**Caenorhabditis elegans NADH dehydrogenase [ubiquinone] 1 beta subcomplex subunit 5, mitochondrial (ndub-5)**

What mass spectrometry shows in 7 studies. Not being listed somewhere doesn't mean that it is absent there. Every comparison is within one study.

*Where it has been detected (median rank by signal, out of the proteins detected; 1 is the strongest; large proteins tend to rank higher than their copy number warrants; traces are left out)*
- intestine	#870 of 2200 (1 study)
- whole organism	#1700 of 5200 (2 studies, 1300 to 2000)
- L4 larva	#990 of 1700 (1 study)
- whole animal	#2000 of 4700 (2 studies, 1600 to 2300)

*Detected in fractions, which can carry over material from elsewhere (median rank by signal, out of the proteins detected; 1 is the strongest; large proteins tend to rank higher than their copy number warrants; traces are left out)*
- whole animal, insoluble fraction	#790 of 3900 (1 study)